SMPDL3A – Acid sphingomyelinase-like phosphodiesterase in Sus scrofa

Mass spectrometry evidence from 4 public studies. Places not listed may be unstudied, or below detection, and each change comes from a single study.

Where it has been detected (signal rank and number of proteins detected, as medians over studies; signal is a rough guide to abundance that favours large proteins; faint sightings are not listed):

- kidney [rank 580 of 3300 (1 study)]
- peripheral blood mononuclear cells [rank 950 of 2800 (1 study)]
- stomach fundus [rank 1200 of 2400 (1 study)]
- distal colon [rank 1500 of 3200 (1 study)]
- proximal colon [rank 1600 of 3500 (1 study)]
- stomach pylorus [rank 1800 of 3000 (1 study)]
- lung [rank 2900 of 6100 (1 study)]

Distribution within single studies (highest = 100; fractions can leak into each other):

- distal colon 100, proximal colon 80, jejunum 46

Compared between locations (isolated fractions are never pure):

- jejunum vs proximal colon [gastrointestinal mucus of adult pig]: 1.7-fold lower (n=3)